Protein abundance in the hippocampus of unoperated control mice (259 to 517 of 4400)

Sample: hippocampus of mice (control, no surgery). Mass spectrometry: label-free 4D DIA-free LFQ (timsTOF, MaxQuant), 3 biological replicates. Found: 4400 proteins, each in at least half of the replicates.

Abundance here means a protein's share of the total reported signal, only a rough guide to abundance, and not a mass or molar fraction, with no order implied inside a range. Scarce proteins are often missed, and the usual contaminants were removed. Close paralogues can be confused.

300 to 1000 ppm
- Aars1 – Alanine--tRNA ligase, cytoplasmic
- Acly – ATP-citrate synthase
- Acsl6 – Long-chain-fatty-acid--CoA ligase 6
- Actr1b – Beta-centractin
- Actr2 – Actin-related protein 2
- Add3 – Gamma-adducin
- Afdn – Afadin
- Ahcyl1 – S-adenosylhomocysteine hydrolase-like protein 1
- Ak1 – Adenylate kinase isoenzyme 1
- Aldh1l1 – Cytosolic 10-formyltetrahydrofolate dehydrogenase
- Aldh2 – Aldehyde dehydrogenase, mitochondrial
- Aldh5a1 – Succinate-semialdehyde dehydrogenase, mitochondrial
- Aldh6a1 – Methylmalonate-semialdehyde/malonate-semialdehyde dehydrogenase [acylating], mitochondrial
- Ank3 – Ankyrin-3
- Anp32a – Acidic leucine-rich nuclear phosphoprotein 32 family member A
- Anxa6 – Annexin A6
- Ap1b1 – AP-1 complex subunit beta-1
- Ap2s1 – AP-2 complex subunit sigma
- Ap3b2 – AP-3 complex subunit beta-2
- Ap3d1 – AP-3 complex subunit delta-1
- Apoe – Apolipoprotein E
- Arpc1a – Actin-related protein 2/3 complex subunit 1A
- Arpc2 – Actin-related protein 2/3 complex subunit 2
- Arpc4 – Actin-related protein 2/3 complex subunit 4
- Atp5me – ATP synthase F(0) complex subunit e, mitochondrial
- Atp5mf – ATP synthase F(0) complex subunit f, mitochondrial
- Atp5pf – ATP synthase peripheral stalk subunit F6, mitochondrial
- Atp6v0d1 – V-type proton ATPase subunit d 1
- Atp6v1c1 – V-type proton ATPase subunit C 1
- Atp6v1d – V-type proton ATPase subunit D
- Atp6v1g2 – V-type proton ATPase subunit G 2
- Atp6v1h – V-type proton ATPase subunit H
- Atp8a1 – Phospholipid-transporting ATPase IA
- Baiap2 – BAR/IMD domain-containing adapter protein 2
- Bcan – Brevican core protein
- Bdh1 – D-beta-hydroxybutyrate dehydrogenase, mitochondrial
- Cacna2d1 – Voltage-dependent calcium channel subunit alpha-2/delta-1
- Cacng8 – Voltage-dependent calcium channel gamma-8 subunit
- Cadm2 – Cell adhesion molecule 2
- Calr – Calreticulin
- Canx – Calnexin
- Cap2 – Adenylyl cyclase-associated protein 2
- Capzb – F-actin-capping protein subunit beta
- Caskin1 – Caskin-1
- Cbr1 – Carbonyl reductase [NADPH] 1
- Cct2 – T-complex protein 1 subunit beta
- Cct3 – T-complex protein 1 subunit gamma
- Cct4 – T-complex protein 1 subunit delta
- Cct5 – T-complex protein 1 subunit epsilon
- Cct6a – T-complex protein 1 subunit zeta
- Cct7 – T-complex protein 1 subunit eta
- Cct8 – T-complex protein 1 subunit theta
- Cd81 – CD81 antigen
- Cend1 – Cell cycle exit and neuronal differentiation protein 1
- Cisd1 – CDGSH iron-sulfur domain-containing protein 1
- Cldn11 – Claudin-11
- Clta – Clathrin light chain A
- Cltb – Clathrin light chain B
- Cntnap1 – Contactin-associated protein 1
- Coro1a – Coronin-1A
- Cox5a – Cytochrome c oxidase subunit 5A, mitochondrial
- Cox6a1 – Cytochrome c oxidase subunit 6A1, mitochondrial
- Cox6b1 – Cytochrome c oxidase subunit 6B1
- Cox6c – Cytochrome c oxidase subunit 6C
- Cplx1 – Complexin-1
- Csnk2a1 – Casein kinase II subunit alpha
- Csrp1 – Cysteine and glycine-rich protein 1
- Ctnna2 – Catenin alpha-2
- Ctnnb1 – Catenin beta-1
- Ctsd – Cathepsin D
- Cyc1 – Cytochrome c1, heme protein, mitochondrial
- Cycs – Cytochrome c, somatic
- Cyrib – CYFIP-related Rac1 interactor B
- Dclk1 – Serine/threonine-protein kinase DCLK1
- Dctn1 – Dynactin subunit 1
- Dctn2 – Dynactin subunit 2
- Ddah1 – N(G),N(G)-dimethylarginine dimethylaminohydrolase 1
- Dlg2 – Disks large homolog 2
- Dlst – Dihydrolipoyllysine-residue succinyltransferase component of 2-oxoglutarate dehydrogenase complex, mitochondrial
- Dnajc5 – DnaJ homolog subfamily C member 5
- Dnajc6 – Auxilin
- Dock3 – Dedicator of cytokinesis protein 3
- Dpysl4 – Dihydropyrimidinase-related protein 4
- Dst – Dystonin
- Dstn – Destrin
- Dync1li1 – Cytoplasmic dynein 1 light intermediate chain 1
- Eef1g – Elongation factor 1-gamma
- Ehd3 – EH domain-containing protein 3
- Eif4a2 – Eukaryotic initiation factor 4A-II
- Epb41l2 – Band 4.1-like protein 2
- Erc2 – ERC protein 2
- Etfa – Electron transfer flavoprotein subunit alpha, mitochondrial
- Fabp5 – Fatty acid-binding protein 5
- Fkbp1a – Peptidyl-prolyl cis-trans isomerase FKBP1A
- Fth1 – Ferritin heavy chain
- Gatd3 – Glutamine amidotransferase-like class 1 domain-containing protein 3, mitochondrial
- Gja1 – Gap junction alpha-1 protein
- Glo1 – Lactoylglutathione lyase
- Gnai2 – Guanine nucleotide-binding protein G(i) subunit alpha-2
- Gnaq – Guanine nucleotide-binding protein G(q) subunit alpha
- Gng12 – Guanine nucleotide-binding protein G(I)/G(S)/G(O) subunit gamma-12
- Gphn – Gephyrin
- Gpm6b – Neuronal membrane glycoprotein M6-b
- Gprin1 – G protein-regulated inducer of neurite outgrowth 1
- Gria1 – Glutamate receptor 1
- Gstm5 – Glutathione S-transferase Mu 5
- Gstp1/Gstp2 – Glutathione S-transferase P 1
- Hadha – Trifunctional enzyme subunit alpha, mitochondrial
- Hint1 – Adenosine 5'-monophosphoramidase HINT1
- Hnrnpa1 – Heterogeneous nuclear ribonucleoprotein A1
- Hnrnpd – Heterogeneous nuclear ribonucleoprotein D0
- Hnrnph1 – Heterogeneous nuclear ribonucleoprotein H
- Hnrnpl – Heterogeneous nuclear ribonucleoprotein L
- Hnrnpm – Heterogeneous nuclear ribonucleoprotein M
- Hnrnpu – Heterogeneous nuclear ribonucleoprotein U
- Homer1 – Homer protein homolog 1
- Hprt1 – Hypoxanthine-guanine phosphoribosyltransferase
- Hsp90b1 – Endoplasmin
- Icam5 – Intercellular adhesion molecule 5
- Idh2 – Isocitrate dehydrogenase [NADP], mitochondrial
- Igsf8 – Immunoglobulin superfamily member 8
- Itpka – Inositol-trisphosphate 3-kinase A
- Kif5c – Kinesin heavy chain isoform 5C
- Kpnb1 – Importin subunit beta-1
- Letm1 – Mitochondrial proton/calcium exchanger protein
- Lgi1 – Leucine-rich glioma-inactivated protein 1
- Lrp1 – Prolow-density lipoprotein receptor-related protein 1
- Lrpprc – Leucine-rich PPR motif-containing protein, mitochondrial
- Lsamp – Limbic system-associated membrane protein
- Macf1 – Microtubule-actin cross-linking factor 1, isoforms 1/2/3/4
- Mag – Myelin-associated glycoprotein
- Map2k1 – Dual specificity mitogen-activated protein kinase kinase 1
- Map4 – Microtubule-associated protein 4
- Mapre3 – Microtubule-associated protein RP/EB family member 3
- Marcks – Myristoylated alanine-rich C-kinase substrate
- Matr3 – Matrin-3
- Mif – Macrophage migration inhibitory factor
- Myh9 – Myosin-9
- Napa – Alpha-soluble NSF attachment protein
- Napg – Gamma-soluble NSF attachment protein
- Nbea – Neurobeachin
- Ncan – Neurocan core protein
- Ndrg2 – Protein NDRG2
- Ndufa10 – NADH dehydrogenase [ubiquinone] 1 alpha subcomplex subunit 10, mitochondrial
- Ndufa12 – NADH dehydrogenase [ubiquinone] 1 alpha subcomplex subunit 12
- Ndufa13 – NADH dehydrogenase [ubiquinone] 1 alpha subcomplex subunit 13
- Ndufa4 – Cytochrome c oxidase subunit NDUFA4
- Ndufa6 – NADH dehydrogenase [ubiquinone] 1 alpha subcomplex subunit 6
- Ndufa8 – NADH dehydrogenase [ubiquinone] 1 alpha subcomplex subunit 8
- Ndufa9 – NADH dehydrogenase [ubiquinone] 1 alpha subcomplex subunit 9, mitochondrial
- Ndufb10 – NADH dehydrogenase [ubiquinone] 1 beta subcomplex subunit 10
- Ndufc2 – NADH dehydrogenase [ubiquinone] 1 subunit C2
- Ndufs3 – NADH dehydrogenase [ubiquinone] iron-sulfur protein 3, mitochondrial
- Ndufv1 – NADH dehydrogenase [ubiquinone] flavoprotein 1, mitochondrial
- Ndufv2 – NADH dehydrogenase [ubiquinone] flavoprotein 2, mitochondrial
- Necap1 – Adaptin ear-binding coat-associated protein 1
- Nrcam – Neuronal cell adhesion molecule
- Ntm – Neurotrimin
- Opa1 – Dynamin-like GTPase OPA1, mitochondrial
- Otub1 – Ubiquitin thioesterase OTUB1
- Pafah1b1 – Platelet-activating factor acetylhydrolase IB subunit beta
- Palm – Paralemmin-1
- Park7 – Parkinson disease protein 7 homolog
- Pc – Pyruvate carboxylase, mitochondrial
- Pcbp1 – Poly(rC)-binding protein 1
- Pcmt1 – Protein-L-isoaspartate(D-aspartate) O-methyltransferase
- Pde2a – cGMP-dependent 3',5'-cyclic phosphodiesterase
- Pdhx – Pyruvate dehydrogenase protein X component, mitochondrial
- Pdxk – Pyridoxal kinase
- Pdxp – Chronophin
- Pea15 – Astrocytic phosphoprotein PEA-15
- Pfkl – ATP-dependent 6-phosphofructokinase, liver type
- Pfn1 – Profilin-1
- Pfn2 – Profilin-2
- Pgm1 – Phosphoglucomutase-1
- Pgm2l1 – Glucose 1,6-bisphosphate synthase
- Phb1 – Prohibitin 1
- Phb2 – Prohibitin-2
- Phf24 – PHD finger protein 24
- Phgdh – D-3-phosphoglycerate dehydrogenase
- Phyhip – Phytanoyl-CoA hydroxylase-interacting protein
- Pi4ka – Phosphatidylinositol 4-kinase alpha
- Pip5k1c – Phosphatidylinositol 4-phosphate 5-kinase type-1 gamma
- Pitpna – Phosphatidylinositol transfer protein alpha isoform
- Ppa1 – Inorganic pyrophosphatase
- Ppfia3 – Liprin-alpha-3
- Ppp1ca – Serine/threonine-protein phosphatase PP1-alpha catalytic subunit
- Ppp1r9b – Neurabin-2
- Ppp2cb – Serine/threonine-protein phosphatase 2A catalytic subunit beta isoform
- Prdx1 – Peroxiredoxin-1
- Prkce – Protein kinase C epsilon type
- Prrt2 – Proline-rich transmembrane protein 2
- Psap – Prosaposin
- Psd3 – PH and SEC7 domain-containing protein 3
- Ptk2b – Protein-tyrosine kinase 2-beta
- Ptprz1 – Receptor-type tyrosine-protein phosphatase zeta
- Pura – Transcriptional activator protein Pur-alpha
- Pvalb – Parvalbumin alpha
- Qdpr – Dihydropteridine reductase
- Rab10 – Ras-related protein Rab-10
- Rab14 – Ras-related protein Rab-14
- Rab1a – Ras-related protein Rab-1A
- Rab2a – Ras-related protein Rab-2A
- Rab3c – Ras-related protein Rab-3C
- Rab6a – Ras-related protein Rab-6A
- Rab7a – Ras-related protein Rab-7a
- Ran – GTP-binding nuclear protein Ran
- Rap2a – Ras-related protein Rap-2a
- Rock2 – Rho-associated protein kinase 2
- Rph3a – Rabphilin-3A
- Rplp0 – Large ribosomal subunit protein uL10
- Rps3 – Small ribosomal subunit protein uS3
- Rpsa – Small ribosomal subunit protein uS2
- Ryr2 – Ryanodine receptor 2
- Samm50 – Sorting and assembly machinery component 50 homolog
- Sbf1 – Myotubularin-related protein 5
- Scrn1 – Secernin-1
- Septin3 – Neuronal-specific septin-3
- Septin6 – Septin-6
- Septin8 – Septin-8
- Sfpq – Splicing factor, proline- and glutamine-rich
- Sfxn3 – Sideroflexin-3
- Sfxn5 – Sideroflexin-5
- Slc12a5 – Solute carrier family 12 member 5
- Slc17a7 – Vesicular glutamate transporter 1
- Slc22a1 – Solute carrier family 22 member 1
- Slc25a11 – Mitochondrial 2-oxoglutarate/malate carrier protein
- Slc3a2 – Amino acid transporter heavy chain SLC3A2
- Slc4a4 – Electrogenic sodium bicarbonate cotransporter 1
- Slc6a11 – Sodium- and chloride-dependent GABA transporter 3
- Slc8a2 – Sodium/calcium exchanger 2
- Sod2 – Superoxide dismutase [Mn], mitochondrial
- Sptb – Spectrin beta chain, erythrocytic
- Srcin1 – SRC kinase signaling inhibitor 1
- Stmn1 – Stathmin
- Suclg1 – Succinate--CoA ligase [ADP/GDP-forming] subunit alpha, mitochondrial
- Sv2b – Synaptic vesicle glycoprotein 2B
- Syngr1 – Synaptogyrin-1
- Syngr3 – Synaptogyrin-3
- Synpo – Synaptopodin
- Syp – Synaptophysin
- Tagln3 – Transgelin-3
- Tcp1 – T-complex protein 1 subunit alpha
- Tf – Serotransferrin
- Tln2 – Talin-2
- Tomm70 – Mitochondrial import receptor subunit TOM70
- Tpm1 – Tropomyosin alpha-1 chain
- Tpp2 – Tripeptidyl-peptidase 2
- Trim2 – Tripartite motif-containing protein 2
- Tuba1b – Tubulin alpha-1B chain
- Ube2n – Ubiquitin-conjugating enzyme E2 N
- Uqcrb – Cytochrome b-c1 complex subunit 7
- Uqcrh – Cytochrome b-c1 complex subunit 6, mitochondrial
- Usp5 – Ubiquitin carboxyl-terminal hydrolase 5
- Usp9x – Ubiquitin carboxyl-terminal hydrolase 9X
- Vapa – Vesicle-associated membrane protein-associated protein A
- Vim – Vimentin
- Vps35 – Vacuolar protein sorting-associated protein 35
- Wdr7 – WD repeat-containing protein 7